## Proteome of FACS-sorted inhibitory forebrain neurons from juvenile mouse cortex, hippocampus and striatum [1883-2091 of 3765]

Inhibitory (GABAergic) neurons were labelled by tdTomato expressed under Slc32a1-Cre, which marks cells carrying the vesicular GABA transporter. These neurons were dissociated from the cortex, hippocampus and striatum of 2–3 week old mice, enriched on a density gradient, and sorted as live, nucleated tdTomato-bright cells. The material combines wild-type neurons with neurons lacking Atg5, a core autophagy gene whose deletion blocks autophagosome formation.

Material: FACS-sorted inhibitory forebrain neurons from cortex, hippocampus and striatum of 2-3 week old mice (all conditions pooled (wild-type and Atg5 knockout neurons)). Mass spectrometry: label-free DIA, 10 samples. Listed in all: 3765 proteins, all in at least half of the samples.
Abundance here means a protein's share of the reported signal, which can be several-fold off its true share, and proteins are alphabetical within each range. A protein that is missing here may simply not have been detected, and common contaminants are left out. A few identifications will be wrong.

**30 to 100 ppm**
gene	description
Aacs	Acetoacetyl-CoA synthetase
Abcd3	ATP-binding cassette sub-family D member 3
Acyp1	Acylphosphatase-1
Adap2	Arf-GAP with dual PH domain-containing protein 2
Adar	Double-stranded RNA-specific adenosine deaminase
Agap3	Arf-GAP with GTPase, ANK repeat and PH domain-containing protein 3
Agfg1	Arf-GAP domain and FG repeat-containing protein 1
Ahctf1	Protein ELYS
Ahcyl1	S-adenosylhomocysteine hydrolase-like protein 1
Aif1	Allograft inflammatory factor 1
Aimp2	Aminoacyl tRNA synthase complex-interacting multifunctional protein 2
Akap8	A-kinase anchor protein 8
Akap9	A-kinase anchor protein 9
Aldh1l1	Cytosolic 10-formyltetrahydrofolate dehydrogenase
Aldh1l2	Mitochondrial 10-formyltetrahydrofolate dehydrogenase
Aldh4a1	Delta-1-pyrroline-5-carboxylate dehydrogenase, mitochondrial
Amz2	Archaemetzincin-2
Anxa4	Annexin A4
Ap3m1	AP-3 complex subunit mu-1
Arl2	ADP-ribosylation factor-like protein 2
Arpc5l	Actin-related protein 2/3 complex subunit 5-like protein
Atp2b2	Plasma membrane calcium-transporting ATPase 2
Atp6ap1	V-type proton ATPase subunit S1
Bckdhb	2-oxoisovalerate dehydrogenase subunit beta, mitochondrial
Bcl11b	B-cell lymphoma/leukemia 11B
Bcl2l13	Bcl-2-like protein 13
Bud13	BUD13 homolog
Cacybp	Calcyclin-binding protein
Camk2b	Calcium/calmodulin-dependent protein kinase type II subunit beta
Camlg	Guided entry of tail-anchored proteins factor CAMLG
Cbx8	Chromobox protein homolog 8
Ccdc47	PAT complex subunit CCDC47
Ccdc6	Coiled-coil domain-containing protein 6
Cenpa	Histone H3-like centromeric protein A
Clip1	CAP-Gly domain-containing linker protein 1
Cnot3	CCR4-NOT transcription complex subunit 3
Commd2	COMM domain-containing protein 2
Cpe	Carboxypeptidase E
Cpt1a	Carnitine O-palmitoyltransferase 1, liver isoform
Crocc	Rootletin
Csnk2a1	Casein kinase II subunit alpha
Ctr9	RNA polymerase-associated protein CTR9 homolog
Ctsb	Cathepsin B
Cul4b	Cullin-4B
Cwc22	Pre-mRNA-splicing factor CWC22 homolog
Cxxc1	CXXC-type zinc finger protein 1
Cxxc5	CXXC-type zinc finger protein 5
Cybc1	Cytochrome b-245 chaperone 1
Dcaf1	DDB1- and CUL4-associated factor 1
Dctn2	Dynactin subunit 2
Ddi2	Protein DDI1 homolog 2
Dhx36	ATP-dependent DNA/RNA helicase DHX36
Dis3l2	DIS3-like exonuclease 2
Dkc1	H/ACA ribonucleoprotein complex subunit DKC1
Dnajb1	DnaJ homolog subfamily B member 1
Dock11	Dedicator of cytokinesis protein 11
Dock4	Dedicator of cytokinesis protein 4
Echdc1	Ethylmalonyl-CoA decarboxylase
Eipr1	EARP and GARP complex-interacting protein 1
Entpd1	Ectonucleoside triphosphate diphosphohydrolase 1
Eps15l1	Epidermal growth factor receptor substrate 15-like 1
Ergic3	Endoplasmic reticulum-Golgi intermediate compartment protein 3
Erlin1	Erlin-1
Ermn	Ermin
Exosc5	Exosome complex component RRP46
F13a1	Coagulation factor XIII A chain
Faf1	FAS-associated factor 1
Fbxo22	F-box only protein 22
Fen1	Flap endonuclease 1
Fgd2	FYVE, RhoGEF and PH domain-containing protein 2
Gaa	Lysosomal alpha-glucosidase
Galc	Galactocerebrosidase
Galk1	Galactokinase
Galnt2	Polypeptide N-acetylgalactosaminyltransferase 2
Gapvd1	GTPase-activating protein and VPS9 domain-containing protein 1
Gatd1	Glutamine amidotransferase-like class 1 domain-containing protein 1
Gclc	Glutamate--cysteine ligase catalytic subunit
Gde1	Glycerophosphodiester phosphodiesterase 1
Gemin5	Gem-associated protein 5
Gpkow	G-patch domain and KOW motifs-containing protein
Gpsm1	G-protein-signaling modulator 1
Grip1	Glutamate receptor-interacting protein 1
Gripap1	GRIP1-associated protein 1
Gstm1	Glutathione S-transferase Mu 1
Gtf2f1	General transcription factor IIF subunit 1
Gtpbp4	GTP-binding protein 4
Hdhd2	Haloacid dehalogenase-like hydrolase domain-containing protein 2
Hibch	3-hydroxyisobutyryl-CoA hydrolase, mitochondrial
Hsd17b8	(3R)-3-hydroxyacyl-CoA dehydrogenase
Hspa12a	Heat shock 70 kDa protein 12A
Hspa4l	Heat shock 70 kDa protein 4L
Iap	IgE-binding protein
Ilkap	Integrin-linked kinase-associated serine/threonine phosphatase 2C
Itgb1	Integrin beta-1
Khdrbs2	KH domain-containing, RNA-binding, signal transduction-associated protein 2
Kif1a	Kinesin-like protein KIF1A
Lamtor1	Ragulator complex protein LAMTOR1
Las1l	Ribosomal biogenesis protein LAS1L
Lig3	DNA ligase 3
Lrrc57	Leucine-rich repeat-containing protein 57
Lsm12	Protein LSM12
Mad1l1	Mitotic spindle assembly checkpoint protein MAD1
Map7	Ensconsin
Maz	Myc-associated zinc finger protein
Mboat2	Membrane-bound glycerophospholipid O-acyltransferase 2
Mccc2	Methylcrotonoyl-CoA carboxylase beta chain, mitochondrial
Me1	NADP-dependent malic enzyme
Meaf6	Chromatin modification-related protein MEAF6
Med16	Mediator of RNA polymerase II transcription subunit 16
Med17	Mediator of RNA polymerase II transcription subunit 17
Mettl3	N(6)-adenosine-methyltransferase catalytic subunit METTL3
Mob2	MOB kinase activator 2
Mthfd1l	Monofunctional C1-tetrahydrofolate synthase, mitochondrial
Mydgf	Myeloid-derived growth factor
Nadk2	NAD kinase 2, mitochondrial
Nbea	Neurobeachin
Ncor2	Nuclear receptor corepressor 2
Ndufa7	NADH dehydrogenase [ubiquinone] 1 alpha subcomplex subunit 7
Nhlrc2	NHL repeat-containing protein 2
Nipbl	Nipped-B-like protein
Nop2	28S rRNA (cytosine-C(5))-methyltransferase
Nr2c2	Nuclear receptor subfamily 2 group C member 2
Nsd2	Histone-lysine N-methyltransferase NSD2
Nudcd3	NudC domain-containing protein 3
Nup50	Nuclear pore complex protein Nup50
Nup54	Nuclear pore complex protein Nup54
Nvl	Nuclear valosin-containing protein-like
Palm	Paralemmin-1
Pccb	Propionyl-CoA carboxylase beta chain, mitochondrial
Pdcd10	Programmed cell death protein 10
Pdcd5	Programmed cell death protein 5
Pelo	Protein pelota homolog
Phldb1	Pleckstrin homology-like domain family B member 1
Pik3r1	Phosphatidylinositol 3-kinase regulatory subunit alpha
Pld4	5'-3' exonuclease PLD4
Pmpca	Mitochondrial-processing peptidase subunit alpha
Pola2	DNA polymerase alpha subunit B
Polr2h	DNA-directed RNA polymerases I, II, and III subunit RPABC3
Ppig	Peptidyl-prolyl cis-trans isomerase G
Ppp1r21	Protein phosphatase 1 regulatory subunit 21
Ppp2r5e	Serine/threonine-protein phosphatase 2A 56 kDa regulatory subunit epsilon isoform
Ppwd1	Peptidylprolyl isomerase domain and WD repeat-containing protein 1
Prkar1b	cAMP-dependent protein kinase type I-beta regulatory subunit
Prkra	Interferon-inducible double-stranded RNA-dependent protein kinase activator A
Prp4k	Serine/threonine-protein kinase PRP4 homolog
Prpf38a	Pre-mRNA-splicing factor 38A
Psmg1	Proteasome assembly chaperone 1
Rab23	Ras-related protein Rab-23
Rab9a	Ras-related protein Rab-9A
Rbm7	RNA-binding protein 7
Rela	Transcription factor p65
Rnasel	2-5A-dependent ribonuclease
Rpl32	Large ribosomal subunit protein eL32
Rragd/Rragc	Ras-related GTP-binding protein D
Rsu1	Ras suppressor protein 1
Sec23ip	SEC23-interacting protein
Selenbp1/Selenbp2	Methanethiol oxidase
Sf1	Splicing factor 1
Sh3gl2	Endophilin-A1
Sh3kbp1	SH3 domain-containing kinase-binding protein 1
Slc25a20	Mitochondrial carnitine/acylcarnitine carrier protein
Slc27a4	Long-chain fatty acid transport protein 4
Slc7a5	Large neutral amino acids transporter small subunit 1
Smad2	Mothers against decapentaplegic homolog 2
Sox4	Transcription factor SOX-4
Spag7	Sperm-associated antigen 7
Specc1	Cytospin-B
Spr	Sepiapterin reductase
Srpk2	SRSF protein kinase 2
Srpra	Signal recognition particle receptor subunit alpha
Stat3	Signal transducer and activator of transcription 3
Stn1	CST complex subunit STN1
Stub1	E3 ubiquitin-protein ligase CHIP
Stx5	Syntaxin-5
Stx8	Syntaxin-8
Sugp2	SURP and G-patch domain-containing protein 2
Tagln2	Transgelin-2
Tbc1d15	TBC1 domain family member 15
Tbl1x	F-box-like/WD repeat-containing protein TBL1X
Tex10	Testis-expressed protein 10
Tkfc	Triokinase/FMN cyclase
Tmem30a	Cell cycle control protein 50A
Tmod2	Tropomodulin-2
Tpt1	Translationally-controlled tumor protein
Tubgcp3	Gamma-tubulin complex component 3
Uba3	NEDD8-activating enzyme E1 catalytic subunit
Uba5	Ubiquitin-like modifier-activating enzyme 5
Uba6	Ubiquitin-like modifier-activating enzyme 6
Ube2o	(E3-independent) E2 ubiquitin-conjugating enzyme UBE2O
Ube2z	Ubiquitin-conjugating enzyme E2 Z
Ubr4	E3 ubiquitin-protein ligase UBR4
Ufm1	Ubiquitin-fold modifier 1
Ugt1a7	UDP-glucuronosyltransferase 1A7
Umps	Uridine 5'-monophosphate synthase
Usp3	Ubiquitin carboxyl-terminal hydrolase 3
Usp47	Ubiquitin carboxyl-terminal hydrolase 47
Vac14	Protein VAC14 homolog
Vti1b	Vesicle transport through interaction with t-SNAREs homolog 1B
Wapl	Wings apart-like protein homolog
Wasf1	Actin-binding protein WASF1
Wdr26	WD repeat-containing protein 26
Wdr70	WD repeat-containing protein 70
Wnk1	Serine/threonine-protein kinase WNK1
Wrnip1	ATPase WRNIP1
Wtap	Pre-mRNA-splicing regulator WTAP
Xab2	Pre-mRNA-splicing factor SYF1
Yes1	Tyrosine-protein kinase Yes
Zc3h11a	Zinc finger CCCH domain-containing protein 11A
Znf148	Zinc finger protein 148